Title: Drought versus irrigation in Rhizobium laguerreae V31 bacteroids from pea nodules

Bacteroids of Rhizobium laguerreae V31 were purified from root nodules of garden pea (Pisum sativum) plants grown either under drought or with regular watering, and harvested 33 days after inoculation. Pea nodules make NCR peptides that drive bacteroids into a terminally differentiated state, and drought is a major constraint on the nitrogen fixation they carry out.

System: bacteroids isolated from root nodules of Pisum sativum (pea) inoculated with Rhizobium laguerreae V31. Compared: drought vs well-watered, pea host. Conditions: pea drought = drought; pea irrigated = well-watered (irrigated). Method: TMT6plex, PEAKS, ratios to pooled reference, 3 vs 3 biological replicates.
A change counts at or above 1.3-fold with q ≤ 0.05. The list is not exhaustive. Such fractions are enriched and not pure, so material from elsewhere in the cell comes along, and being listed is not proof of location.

Of 1288 proteins tested, 3 were higher and 1 lower in “pea drought” than in “pea irrigated”.

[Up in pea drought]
S2V31_1564_contig_12_chr Stress_response_diiron-containing_protein_YciF  1.9×, 3/3 agree
S2V31_5521_contig_34_P1 Nitrogenase_molybdenum-iron_reductase_and_maturation_protein_NifH  1.6×, 3/3 agree
S2V31_1653_contig_12_chr ABC_transporter_substrate-binding_protein_cluster_11_riboflavin_purine_nucleoside_unknown_01  1.4×, 3/3 agree

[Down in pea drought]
S2V31_2370_contig_2_chr Mll0665_protein  1.5×, 3/3 agree

Very few proteins change. The stress-response protein YciF rises most, along with a nitrogenase molybdenum-iron reductase and maturation protein, while Mll0665 protein falls.